## napga (Gamma-soluble NSF attachment protein) in Danio rerio

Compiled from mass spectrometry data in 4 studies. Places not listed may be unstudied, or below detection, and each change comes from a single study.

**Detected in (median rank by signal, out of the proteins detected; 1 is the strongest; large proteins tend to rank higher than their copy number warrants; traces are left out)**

larval trunk	no. 2600 of 5700 (1 study)
atrium	no. 2500 of 5300 (1 study)
ventricle	no. 2700 of 5000 (1 study)
sperm	no. 2800 of 4700 (1 study)
PAC2 cells	no. 3600 of 6400 (1 study)